Title: Arabidopsis thaliana HSP21.7 21.7 kDa class VI heat shock protein

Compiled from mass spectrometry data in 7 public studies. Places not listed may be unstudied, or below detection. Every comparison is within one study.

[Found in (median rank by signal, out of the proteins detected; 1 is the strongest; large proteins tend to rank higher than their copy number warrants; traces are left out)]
- root — #2700 of 6600 (3 studies, 980 to 3300)
- seedling — #2800 of 6400 (2 studies, 1700 to 3900)
- shoot — #3200 of 6000 (3 studies, 920 to 3800)
- whole plant — #5400 of 8500 (2 studies, 3900 to 6800)

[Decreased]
- carbon starvation vs control with carbon, in atg5 knockout — Arabidopsis thaliana plants — 2x (n=4)
- carbon starvation vs control with carbon, in atg7 knockout — Arabidopsis thaliana plants — 1.6x (n=4)